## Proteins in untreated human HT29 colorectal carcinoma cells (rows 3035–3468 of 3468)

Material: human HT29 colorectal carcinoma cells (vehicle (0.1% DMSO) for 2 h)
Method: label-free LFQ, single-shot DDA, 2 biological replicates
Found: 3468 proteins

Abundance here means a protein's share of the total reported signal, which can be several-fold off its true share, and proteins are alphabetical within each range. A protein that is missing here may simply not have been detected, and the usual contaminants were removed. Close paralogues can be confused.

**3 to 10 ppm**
Gene	Accession	Protein name
ABHD12	Q8N2K0	Lysophosphatidylserine lipase ABHD12
ACOT1/ACOT2	Q86TX2	Acyl-coenzyme A thioesterase 1
ACTR5	Q9H9F9	Actin-related protein 5
ADGRG1	Q9Y653	Adhesion G-protein coupled receptor G1
AKT1	P31749	RAC-alpha serine/threonine-protein kinase
AKT1S1	Q96B36	Proline-rich AKT1 substrate 1
ALG1	Q9BT22	Chitobiosyldiphosphodolichol beta-mannosyltransferase
AMPD2	Q01433	AMP deaminase 2
ANAPC5	Q9UJX4	Anaphase-promoting complex subunit 5
ANKRD39	Q53RE8	Ankyrin repeat domain-containing protein 39
AP3S1	Q92572	AP-3 complex subunit sigma-1
APP	P05067	Amyloid-beta precursor protein
ARHGAP32	A7KAX9	Rho GTPase-activating protein 32
ARHGDIB	P52566	Rho GDP-dissociation inhibitor 2
ARHGEF2	Q92974	Rho guanine nucleotide exchange factor 2
ASCC1	Q8N9N2	Activating signal cointegrator 1 complex subunit 1
ASDURF	L0R819	ASNSD1 upstream open reading frame protein
ASMTL	O95671	Probable bifunctional dTTP/UTP pyrophosphatase/methyltransferase protein
ATG13	O75143	Autophagy-related protein 13
ATP13A3	Q9H7F0	Polyamine-transporting ATPase 13A3
ATP6AP1	Q15904	V-type proton ATPase subunit S1
ATP6V1D	Q9Y5K8	V-type proton ATPase subunit D
ATP9A	O75110	Probable phospholipid-transporting ATPase IIA
B4GALT5	O43286	Beta-1,4-galactosyltransferase 5
BLM	P54132	RecQ-like DNA helicase BLM
BPTF	Q12830	Nucleosome-remodeling factor subunit BPTF
BRI3BP	Q8WY22	BRI3-binding protein
C14orf119	Q9NWQ9	Uncharacterized protein C14orf119
C5orf22	Q49AR2	UPF0489 protein C5orf22
CA13	Q8N1Q1	Carbonic anhydrase 13
CACTIN	Q8WUQ7	Splicing factor Cactin
CAMSAP3	Q9P1Y5	Calmodulin-regulated spectrin-associated protein 3
CASK	O14936	Peripheral plasma membrane protein CASK
CBR4	Q8N4T8	3-oxoacyl-[acyl-carrier-protein] reductase
CC2D1A	Q6P1N0	Coiled-coil and C2 domain-containing protein 1A
CCNB1	P14635	G2/mitotic-specific cyclin-B1
CCNT1	O60563	Cyclin-T1
CEBPB	P17676	CCAAT/enhancer-binding protein beta
CHAMP1	Q96JM3	Chromosome alignment-maintaining phosphoprotein 1
CIB1	Q99828	Calcium and integrin-binding protein 1
CIP2A	Q8TCG1	Protein CIP2A
CLASP2	O75122	CLIP-associating protein 2
CMC1	Q7Z7K0	COX assembly mitochondrial protein homolog
CMIP	Q8IY22	C-Maf-inducing protein
COG7	P83436	Conserved oligomeric Golgi complex subunit 7
COX15	Q7KZN9	Heme A synthase COX15
COX7A2L	O14548	Cytochrome c oxidase subunit 7A2-like, mitochondrial
CREB1	P16220	Cyclic AMP-responsive element-binding protein 1
CREBBP	Q92793	CREB-binding protein
CRIPT	Q9P021	Cysteine-rich PDZ-binding protein
CSPG4	Q6UVK1	Chondroitin sulfate proteoglycan 4
CTDSPL2	Q05D32	CTD small phosphatase-like protein 2
DCAF16	Q9NXF7	DDB1- and CUL4-associated factor 16
DDRGK1	Q96HY6	DDRGK domain-containing protein 1
DHRS1	Q96LJ7	Dehydrogenase/reductase SDR family member 1
DHX29	Q7Z478	ATP-dependent RNA helicase DHX29
DHX37	Q8IY37	Probable ATP-dependent RNA helicase DHX37
DIAPH2	O60879	Protein diaphanous homolog 2
DICER1	Q9UPY3	Endoribonuclease Dicer
DIS3L2	Q8IYB7	DIS3-like exonuclease 2
DKK1/DKK2	O94907	Dickkopf-related protein 1
DNAJB6	O75190	DnaJ homolog subfamily B member 6
DNAJC11	Q9NVH1	DnaJ homolog subfamily C member 11
DPH6	Q7L8W6	Diphthine--ammonia ligase
ECE1	P42892	Endothelin-converting enzyme 1
ECSIT	Q9BQ95	Evolutionarily conserved signaling intermediate in Toll pathway, mitochondrial
ECT2	Q9H8V3	Protein ECT2
EEFSEC	P57772	Selenocysteine-specific elongation factor
EFL1	Q7Z2Z2	Elongation factor-like GTPase 1
EHBP1	Q8NDI1	EH domain-binding protein 1
EIF4EBP1	Q13541	Eukaryotic translation initiation factor 4E-binding protein 1
ENOSF1	Q7L5Y1	Mitochondrial enolase superfamily member 1
ERCC3	P19447	General transcription and DNA repair factor IIH helicase/translocase subunit XPB
ERGIC1	Q969X5	Endoplasmic reticulum-Golgi intermediate compartment protein 1
EXOC8	Q8IYI6	Exocyst complex component 8
FAHD1	Q6P587	Oxaloacetate tautomerase FAHD1, mitochondrial
FAM114A2	Q9NRY5	Protein FAM114A2
FANCD2	Q9BXW9	Fanconi anemia group D2 protein
FECH	P22830	Ferrochelatase, mitochondrial
FN1	P02751	Fibronectin
FN3KRP	Q9HA64	Ketosamine-3-kinase
FNBP1L	Q5T0N5	Formin-binding protein 1-like
FNBP4	Q8N3X1	Formin-binding protein 4
FNTA	P49354	Protein farnesyltransferase/geranylgeranyltransferase type-1 subunit alpha
GATC	O43716	Glutamyl-tRNA(Gln) amidotransferase subunit C, mitochondrial
GCNT3	O95395	Beta-1,3-galactosyl-O-glycosyl-glycoprotein beta-1,6-N-acetylglucosaminyltransferase 3
GGA2	Q9UJY4	ADP-ribosylation factor-binding protein GGA2
GINS1	Q14691	DNA replication complex GINS protein PSF1
GINS3	Q9BRX5	DNA replication complex GINS protein PSF3
GINS4	Q9BRT9	DNA replication complex GINS protein SLD5
GNA13	Q14344	Guanine nucleotide-binding protein subunit alpha-13
GPX1	P07203	Glutathione peroxidase 1
GSTT1	P30711	Glutathione S-transferase theta-1
GTF3C5	Q9Y5Q8	General transcription factor 3C polypeptide 5
GTPBP1	O00178	GTP-binding protein 1
HARS2	P49590	Histidine--tRNA ligase, mitochondrial
HCCS	P53701	Holocytochrome c-type synthase
HDAC3	O15379	Histone deacetylase 3
HDDC3	Q8N4P3	Guanosine-3',5'-bis(diphosphate) 3'-pyrophosphohydrolase MESH1
HDHD3	Q9BSH5	Haloacid dehalogenase-like hydrolase domain-containing protein 3
HMGA2	P52926	High mobility group protein HMGI-C
HOXB9	P17482	Homeobox protein Hox-B9
HRAS	P01112	GTPase HRas
HSF1	Q00613	Heat shock factor protein 1
IGFBP6	P24592	Insulin-like growth factor-binding protein 6
INTS14	Q96SY0	Integrator complex subunit 14
IPO11	Q9UI26	Importin-11
IRF6	O14896	Interferon regulatory factor 6
ITPRID2	P28290	Protein ITPRID2
IVNS1ABP	Q9Y6Y0	Influenza virus NS1A-binding protein
KAT7	O95251	Histone acetyltransferase KAT7
KIF3B	O15066	Kinesin-like protein KIF3B
L1RE1	Q9UN81	LINE-1 retrotransposable element ORF1 protein
L2HGDH	Q9H9P8	L-2-hydroxyglutarate dehydrogenase, mitochondrial
LAMC1	P11047	Laminin subunit gamma-1
LARS2	Q15031	Leucine--tRNA ligase, mitochondrial
LCMT1	Q9UIC8	Leucine carboxyl methyltransferase 1
LCMT2	O60294	tRNA wybutosine-synthesizing protein 4
LDAH	Q9H6V9	Lipid droplet-associated hydrolase
LENG1	Q96BZ8	Leukocyte receptor cluster member 1
LTN1	O94822	E3 ubiquitin-protein ligase listerin
LUC7L	Q9NQ29	Putative RNA-binding protein Luc7-like 1
LZTFL1	Q9NQ48	Leucine zipper transcription factor-like protein 1
MAB21L1/MAB21L2	Q13394	Putative nucleotidyltransferase MAB21L1
MAVS	Q7Z434	Mitochondrial antiviral-signaling protein
MBD3	O95983	Methyl-CpG-binding domain protein 3
MED1	Q15648	Mediator of RNA polymerase II transcription subunit 1
METTL13	Q8N6R0	eEF1A lysine and N-terminal methyltransferase
METTL16	Q86W50	RNA N(6)-adenosine-methyltransferase METTL16
METTL5	Q9NRN9	rRNA N(6)-adenosine-methyltransferase METTL5
MIA2	Q96PC5	Melanoma inhibitory activity protein 2
MIF4GD	A9UHW6	MIF4G domain-containing protein
MIS18A	Q9NYP9	Protein Mis18-alpha
MORF4L2	Q15014	Mortality factor 4-like protein 2
MPC2	O95563	Mitochondrial pyruvate carrier 2
MRGBP	Q9NV56	MRG/MORF4L-binding protein
MRM1	Q6IN84	rRNA methyltransferase 1, mitochondrial
MRPL35	Q9NZE8	Large ribosomal subunit protein bL35m
MTERF3	Q96E29	Transcription termination factor 3, mitochondrial
MVB12A	Q96EY5	Multivesicular body subunit 12A
MYD88	Q99836	Myeloid differentiation primary response protein MyD88
MYEF2	Q9P2K5	Myelin expression factor 2
MYO1E	Q12965	Unconventional myosin-Ie
NAA35	Q5VZE5	N-alpha-acetyltransferase 35, NatC auxiliary subunit
NABP2	Q9BQ15	SOSS complex subunit B1
NADSYN1	Q6IA69	Glutamine-dependent NAD(+) synthetase
NCOR1	O75376	Nuclear receptor corepressor 1
NCSTN	Q92542	Nicastrin
NDC80	O14777	Kinetochore protein NDC80 homolog
NDUFA2	O43678	NADH dehydrogenase [ubiquinone] 1 alpha subcomplex subunit 2
NDUFA7	O95182	NADH dehydrogenase [ubiquinone] 1 alpha subcomplex subunit 7
NDUFB3	O43676	NADH dehydrogenase [ubiquinone] 1 beta subcomplex subunit 3
NDUFB7	P17568	NADH dehydrogenase [ubiquinone] 1 beta subcomplex subunit 7
NECAP1	Q8NC96	Adaptin ear-binding coat-associated protein 1
NFATC2IP	Q8NCF5	NFATC2-interacting protein
NGDN	Q8NEJ9	Neuroguidin
NHS	Q6T4R5	Actin remodeling regulator NHS
NIT1	Q86X76	Deaminated glutathione amidase
NOL4L	Q96MY1	Nucleolar protein 4-like
NR2F2/NR2F1	P24468	COUP transcription factor 2
NSMCE2	Q96MF7	E3 SUMO-protein ligase NSE2
NSMCE4A	Q9NXX6	Non-structural maintenance of chromosomes element 4 homolog A
NTAQ1	Q96HA8	Protein N-terminal glutamine amidohydrolase
NUDT19	A8MXV4	Acyl-coenzyme A diphosphatase NUDT19
NUP43	Q8NFH3	Nucleoporin Nup43
NUSAP1	Q9BXS6	Nucleolar and spindle-associated protein 1
NVL	O15381	Nuclear valosin-containing protein-like
OCC1	Q8TAD7	Overexpressed in colon carcinoma 1 protein
ORC3	Q9UBD5	Origin recognition complex subunit 3
ORC5	O43913	Origin recognition complex subunit 5
OSBPL10	Q9BXB5	Oxysterol-binding protein-related protein 10
OSBPL11	Q9BXB4	Oxysterol-binding protein-related protein 11
OTUD4	Q01804	OTU domain-containing protein 4
OTULIN	Q96BN8	Ubiquitin thioesterase otulin
P3H1	Q32P28	Prolyl 3-hydroxylase 1
PAXX	Q9BUH6	Protein PAXX
PBRM1	Q86U86	Protein polybromo-1
PCCA	P05165	Propionyl-CoA carboxylase alpha chain, mitochondrial
PDCD4	Q53EL6	Programmed cell death protein 4
PDF	Q9HBH1	Peptide deformylase, mitochondrial
PEX14	O75381	Peroxisomal membrane protein PEX14
PEX16	Q9Y5Y5	Peroxisomal membrane protein PEX16
PEX5	P50542	Peroxisomal targeting signal 1 receptor
PHF3	Q92576	PHD finger protein 3
PIGS	Q96S52	GPI-anchor transamidase component PIGS
PIK3R1	P27986	Phosphatidylinositol 3-kinase regulatory subunit alpha
PINX1	Q96BK5	PIN2/TERF1-interacting telomerase inhibitor 1
PLEKHA6	Q9Y2H5	Pleckstrin homology domain-containing family A member 6
PLEKHA7	Q6IQ23	Pleckstrin homology domain-containing family A member 7
PLEKHF2	Q9H8W4	Pleckstrin homology domain-containing family F member 2
POLE4	Q9NR33	DNA polymerase epsilon subunit 4
POLR1F	Q3B726	DNA-directed RNA polymerase I subunit RPA43
POLR2D	O15514	DNA-directed RNA polymerase II subunit RPB4
PPP1R10	Q96QC0	Serine/threonine-protein phosphatase 1 regulatory subunit 10
PPP4R3B	Q5MIZ7	Serine/threonine-protein phosphatase 4 regulatory subunit 3B
PRIM2	P49643	DNA primase large subunit
PRKAG1	P54619	5'-AMP-activated protein kinase subunit gamma-1
PRPF39	Q86UA1	Pre-mRNA-processing factor 39
PSMG4	Q5JS54	Proteasome assembly chaperone 4
PTPN2	P17706	Tyrosine-protein phosphatase non-receptor type 2
PYCARD	Q9ULZ3	Apoptosis-associated speck-like protein containing a CARD
PYGO2	Q9BRQ0	Pygopus homolog 2
RAD18	Q9NS91	E3 ubiquitin-protein ligase RAD18
RASA1	P20936	Ras GTPase-activating protein 1
REEP5	Q00765	Receptor expression-enhancing protein 5
REEP6	Q96HR9	Receptor expression-enhancing protein 6
RIOK1	Q9BRS2	Serine/threonine-protein kinase RIO1
RMDN1	Q96DB5	Regulator of microtubule dynamics protein 1
RNASEH2A	O75792	Ribonuclease H2 subunit A
RNF13	O43567	E3 ubiquitin-protein ligase RNF13
RNF181	Q9P0P0	E3 ubiquitin-protein ligase RNF181
RPP30	P78346	Ribonuclease P protein subunit p30
RRAS	P10301	Ras-related protein R-Ras
RSRC2	Q7L4I2	Arginine/serine-rich coiled-coil protein 2
RSU1	Q15404	Ras suppressor protein 1
RTCA	O00442	RNA 3'-terminal phosphate cyclase
SAMD9	Q5K651	Sterile alpha motif domain-containing protein 9
SAPCD2	Q86UD0	Suppressor APC domain-containing protein 2
SCEL	O95171	Sciellin
SCLY	Q96I15	Selenocysteine lyase
SCML2	Q9UQR0	Sex comb on midleg-like protein 2
SDC1	P18827	Syndecan-1
SEC63	Q9UGP8	Translocation protein SEC63 homolog
SELENOO	Q9BVL4	Protein adenylyltransferase SelO, mitochondrial
SENP3	Q9H4L4	Sentrin-specific protease 3
SFSWAP	Q12872	Splicing factor, suppressor of white-apricot homolog
SH2D3A	Q9BRG2	SH2 domain-containing protein 3A
SLC25A32	Q9H2D1	Solute carrier family 25 member 32
SLC30A7	Q8NEW0	Zinc transporter 7
SLC4A7	Q9Y6M7	Sodium bicarbonate cotransporter 3
SLITRK6	Q9H5Y7	SLIT and NTRK-like protein 6
SMAP1	Q8IYB5	Stromal membrane-associated protein 1
SMARCAD1	Q9H4L7	SWI/SNF-related matrix-associated actin-dependent regulator of chromatin subfamily A containing DEAD/H box 1
SMG7	Q92540	Nonsense-mediated mRNA decay factor SMG7
SMPD4	Q9NXE4	Sphingomyelin phosphodiesterase 4
SNAPIN	O95295	SNARE-associated protein Snapin
SNUPN	O95149	Snurportin-1
SPAG1	Q07617	Sperm-associated antigen 1
SPRYD7	Q5W111	SPRY domain-containing protein 7
SRSF8	Q9BRL6	Serine/arginine-rich splicing factor 8
STIM1	Q13586	Stromal interaction molecule 1
STK10	O94804	Serine/threonine-protein kinase 10
STK38	Q15208	Serine/threonine-protein kinase 38
STK38L	Q9Y2H1	Serine/threonine-protein kinase 38-like
STX12	Q86Y82	Syntaxin-12
STX4	Q12846	Syntaxin-4
STX5	Q13190	Syntaxin-5
SYNJ2BP	P57105	Synaptojanin-2-binding protein
SYNRG	Q9UMZ2	Synergin gamma
TBCC	Q15814	Tubulin-specific chaperone C
TBK1	Q9UHD2	Serine/threonine-protein kinase TBK1
TCF12	Q99081	Transcription factor 12
TFIP11	Q9UBB9	Tuftelin-interacting protein 11
THAP12	O43422	52 kDa repressor of the inhibitor of the protein kinase
TIMM23/TIMM23B	O14925	Mitochondrial import inner membrane translocase subunit Tim23
TLK1	Q9UKI8	Serine/threonine-protein kinase tousled-like 1
TMED4	Q7Z7H5	Transmembrane emp24 domain-containing protein 4
TMEM106B	Q9NUM4	Transmembrane protein 106B
TMEM11	P17152	Transmembrane protein 11, mitochondrial
TMEM209	Q96SK2	Transmembrane protein 209
TMEM43	Q9BTV4	Transmembrane protein 43
TMF1	P82094	TATA element modulatory factor
TMX3	Q96JJ7	Protein disulfide-isomerase TMX3
TNFAIP8	O95379	Tumor necrosis factor alpha-induced protein 8
TNS3	Q68CZ2	Tensin-3
TONSL	Q96HA7	Tonsoku-like protein
TOP1MT	Q969P6	DNA topoisomerase I, mitochondrial
TOR4A	Q9NXH8	Torsin-4A
TOX4	O94842	TOX high mobility group box family member 4
TP53I3	Q53FA7	Quinone oxidoreductase PIG3
TP53RK	Q96S44	EKC/KEOPS complex subunit TP53RK
TPRKB	Q9Y3C4	EKC/KEOPS complex subunit TPRKB
TRIM26	Q12899	Tripartite motif-containing protein 26
TRIM56	Q9BRZ2	E3 ubiquitin-protein ligase TRIM56
TRIP11	Q15643	Thyroid receptor-interacting protein 11
TRMT11	Q7Z4G4	tRNA (guanine(10)-N(2))-methyltransferase TRMT11
TRUB1	Q8WWH5	Pseudouridylate synthase TRUB1
TSC22D2	O75157	TSC22 domain family protein 2
TUBB3	Q13509	Tubulin beta-3 chain
TWSG1	Q9GZX9	Twisted gastrulation protein homolog 1
UACA	Q9BZF9	Uveal autoantigen with coiled-coil domains and ankyrin repeats
UBE2H	P62256	Ubiquitin-conjugating enzyme E2 H
UBE4B	O95155	Ubiquitin conjugation factor E4 B
UBL7	Q96S82	Ubiquitin-like protein 7
UBXN4	Q92575	UBX domain-containing protein 4
UGT8	Q16880	2-hydroxyacylsphingosine 1-beta-galactosyltransferase
UQCC2	Q9BRT2	Ubiquinol-cytochrome c reductase complex assembly factor 2
URB2	Q14146	Unhealthy ribosome biogenesis protein 2 homolog
URI1	O94763	Unconventional prefoldin RPB5 interactor 1
USP16	Q9Y5T5	Ubiquitin carboxyl-terminal hydrolase 16
USP19	O94966	Ubiquitin carboxyl-terminal hydrolase 19
USP22	Q9UPT9	Ubiquitin carboxyl-terminal hydrolase 22
USP47	Q96K76	Ubiquitin carboxyl-terminal hydrolase 47
UTP25	Q68CQ4	U3 small nucleolar RNA-associated protein 25 homolog
UXS1	Q8NBZ7	UDP-glucuronic acid decarboxylase 1
VIRMA	Q69YN4	Protein virilizer homolog
VMP1	Q96GC9	Vacuole membrane protein 1
WAC	Q9BTA9	WW domain-containing adapter protein with coiled-coil
WDFY1	Q8IWB7	WD repeat and FYVE domain-containing protein 1
WFS1	O76024	Wolframin
WNK1	Q9H4A3	Serine/threonine-protein kinase WNK1
WRAP53	Q9BUR4	Telomerase Cajal body protein 1
XPO4	Q9C0E2	Exportin-4
XRCC4	Q13426	DNA repair protein XRCC4
YIPF6	Q96EC8	Protein YIPF6
ZC3H13	Q5T200	Zinc finger CCCH domain-containing protein 13
ZCCHC8	Q6NZY4	Zinc finger CCHC domain-containing protein 8
ZGPAT	Q8N5A5	Zinc finger CCCH-type with G patch domain-containing protein
ZNF622	Q969S3	Cytoplasmic 60S subunit biogenesis factor ZNF622
ZNG1A/ZNG1C/ZNG1E/…	Q9BRT8	Zinc-regulated GTPase metalloprotein activator 1A
ZNHIT2	Q9UHR6	Zinc finger HIT domain-containing protein 2

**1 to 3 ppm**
Gene	Accession	Protein name
ACOT11	Q8WXI4	Acyl-coenzyme A thioesterase 11
AFG2B	Q9BVQ7	ATPase family gene 2 protein homolog B
AKT2	P31751	RAC-beta serine/threonine-protein kinase
ANKRD50	Q9ULJ7	Ankyrin repeat domain-containing protein 50
ANO1	Q5XXA6	Anoctamin-1
ARHGAP21	Q5T5U3	Rho GTPase-activating protein 21
ARHGAP23	Q9P227	Rho GTPase-activating protein 23
ARMC8	Q8IUR7	Armadillo repeat-containing protein 8
ARR3	P36575	Arrestin-C
ASCC2	Q9H1I8	Activating signal cointegrator 1 complex subunit 2
BAG4	O95429	BAG family molecular chaperone regulator 4
BGN	P21810	Biglycan
BLOC1S3	Q6QNY0	Biogenesis of lysosome-related organelles complex 1 subunit 3
CBX4	O00257	E3 SUMO-protein ligase CBX4
CCDC32	Q9BV29	Coiled-coil domain-containing protein 32
CCNB2	O95067	G2/mitotic-specific cyclin-B2
CCNH	P51946	Cyclin-H
CD320	Q9NPF0	CD320 antigen
CEMIP2	Q9UHN6	Cell surface hyaluronidase CEMIP2
CHD3	Q12873	Chromodomain-helicase-DNA-binding protein 3
CHP1	Q99653	Calcineurin B homologous protein 1
CIZ1	Q9ULV3	Cip1-interacting zinc finger protein
COG6	Q9Y2V7	Conserved oligomeric Golgi complex subunit 6
CTTNBP2NL	Q9P2B4	CTTNBP2 N-terminal-like protein
DAPK3	O43293	Death-associated protein kinase 3
DCAF8	Q5TAQ9	DDB1- and CUL4-associated factor 8
DCBLD2	Q96PD2	Discoidin, CUB and LCCL domain-containing protein 2
DDX55	Q8NHQ9	ATP-dependent RNA helicase DDX55
EEF2K	O00418	Eukaryotic elongation factor 2 kinase
EHF	Q9NZC4	ETS homologous factor
ELL	P55199	RNA polymerase II elongation factor ELL
EPHB3	P54753	Ephrin type-B receptor 3
ESS2	Q96DF8	Splicing factor ESS-2 homolog
FAM234A	Q9H0X4	Protein FAM234A
FAM83D	Q9H4H8	Protein FAM83D
FPGS	Q05932	Folylpolyglutamate synthase, mitochondrial
GINS2	Q9Y248	DNA replication complex GINS protein PSF2
HAUS5	O94927	HAUS augmin-like complex subunit 5
HEATR5B	Q9P2D3	HEAT repeat-containing protein 5B
HECTD1	Q9ULT8	E3 ubiquitin-protein ligase HECTD1
HELZ	P42694	Probable helicase with zinc finger domain
HKDC1	Q2TB90	Hexokinase HKDC1
HMG20A	Q9NP66	High mobility group protein 20A
HTT	P42858	Huntingtin
INPP5K	Q9BT40	Inositol polyphosphate 5-phosphatase K
INTS1	Q8N201	Integrator complex subunit 1
KIF20B	Q96Q89	Kinesin-like protein KIF20B
KIN	O60870	DNA/RNA-binding protein KIN17
KLF16	Q9BXK1	Krueppel-like factor 16
LAMA5	O15230	Laminin subunit alpha-5
MAP3K4	Q9Y6R4	Mitogen-activated protein kinase kinase kinase 4
MAP4K3	Q8IVH8	Mitogen-activated protein kinase kinase kinase kinase 3
METTL15	A6NJ78	12S rRNA N(4)-cytidine methyltransferase METTL15
MT1E	P04732	Metallothionein-1E
MYO5C	Q9NQX4	Unconventional myosin-Vc
NAA30	Q147X3	N-alpha-acetyltransferase 30
NAGLU	P54802	Alpha-N-acetylglucosaminidase
NCOR2	Q9Y618	Nuclear receptor corepressor 2
NEK6	Q9HC98	Serine/threonine-protein kinase Nek6
NFRKB	Q6P4R8	Nuclear factor related to kappa-B-binding protein
NR2C2AP	Q86WQ0	Nuclear receptor 2C2-associated protein
NUB1	Q9Y5A7	NEDD8 ultimate buster 1
OSBPL2	Q9H1P3	Oxysterol-binding protein-related protein 2
PALD1	Q9ULE6	Paladin
PCM1	Q15154	Pericentriolar material 1 protein
PHACTR4	Q8IZ21	Phosphatase and actin regulator 4
PHKG2	P15735	Phosphorylase b kinase gamma catalytic chain, liver/testis isoform
PIK3C3	Q8NEB9	Phosphatidylinositol 3-kinase catalytic subunit type 3
PIK3CB	P42338	Phosphatidylinositol 4,5-bisphosphate 3-kinase catalytic subunit beta isoform
POGLUT1	Q8NBL1	Protein O-glucosyltransferase 1
PPIL2	Q13356	RING-type E3 ubiquitin-protein ligase PPIL2
PPP1R1B	Q9UD71	Protein phosphatase 1 regulatory subunit 1B
PRAG1	Q86YV5	Inactive tyrosine-protein kinase PRAG1
PTPRF	P10586	Receptor-type tyrosine-protein phosphatase F
RAB23	Q9ULC3	Ras-related protein Rab-23
RASAL2	Q9UJF2	Ras GTPase-activating protein nGAP
RBM6	P78332	RNA-binding protein 6
RHOT1	Q8IXI2	Mitochondrial Rho GTPase 1
RXRB/RXRA/RXRG	P28702	Retinoic acid receptor RXR-beta
SEC14L1	Q92503	SEC14-like protein 1
SERINC1	Q9NRX5	Serine incorporator 1
SMC6	Q96SB8	Structural maintenance of chromosomes protein 6
SP3	Q02447	Transcription factor Sp3
SPEN	Q96T58	Msx2-interacting protein
SPTBN2	O15020	Spectrin beta chain, non-erythrocytic 2
STAMBPL1	Q96FJ0	AMSH-like protease
STEEP1	Q9H5V9	STING ER exit protein
SUGP2	Q8IX01	SURP and G-patch domain-containing protein 2
TANC1	Q9C0D5	Protein TANC1
TCEAL4	Q96EI5	Transcription elongation factor A protein-like 4
TINAGL1	Q9GZM7	Tubulointerstitial nephritis antigen-like
TLE1/TLE4	Q04724	Transducin-like enhancer protein 1
TNRC6B	Q9UPQ9	Trinucleotide repeat-containing gene 6B protein
TRMT5	Q32P41	tRNA (guanine(37)-N(1))-methyltransferase
TRPS1	Q9UHF7	Zinc finger transcription factor Trps1
TTK	P33981	Dual specificity protein kinase TTK
UBE2Q1/UBE2Q2	Q7Z7E8	Ubiquitin-conjugating enzyme E2 Q1
USP28	Q96RU2	Ubiquitin carboxyl-terminal hydrolase 28
VPS18	Q9P253	Vacuolar protein sorting-associated protein 18 homolog
WASF1	Q92558	Actin-binding protein WASF1
XIAP	P98170	E3 ubiquitin-protein ligase XIAP
ZDHHC20	Q5W0Z9	Palmitoyltransferase ZDHHC20
ZNF146	Q15072	Zinc finger protein OZF
ZNF148	Q9UQR1	Zinc finger protein 148
ZNF579	Q8NAF0	Zinc finger protein 579
ZNFX1	Q9P2E3	NFX1-type zinc finger-containing protein 1

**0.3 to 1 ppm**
Gene name	Accession	Protein name
CKAP2	Q8WWK9	Cytoskeleton-associated protein 2
CRTC2	Q53ET0	CREB-regulated transcription coactivator 2
DHX35	Q9H5Z1	Probable ATP-dependent RNA helicase DHX35
DIAPH3	Q9NSV4	Protein diaphanous homolog 3
DIPK2A	Q8NDZ4	Divergent protein kinase domain 2A
FEM1B	Q9UK73	Protein fem-1 homolog B
NCOA6	Q14686	Nuclear receptor coactivator 6
RIPOR1	Q6ZS17	Rho family-interacting cell polarization regulator 1
SELENOF	O60613	Selenoprotein F
SMC5	Q8IY18	Structural maintenance of chromosomes protein 5
TGS1	Q96RS0	Trimethylguanosine synthase
UBR3	Q6ZT12	E3 ubiquitin-protein ligase UBR3
ZDHHC13	Q8IUH4	Palmitoyltransferase ZDHHC13
ZHX1	Q9UKY1	Zinc fingers and homeoboxes protein 1

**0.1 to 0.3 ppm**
Gene	Accession	Name
CLK3	P49761	Dual specificity protein kinase CLK3
E4F1	Q66K89	Transcription factor E4F1
WDR59	Q6PJI9	GATOR2 complex protein WDR59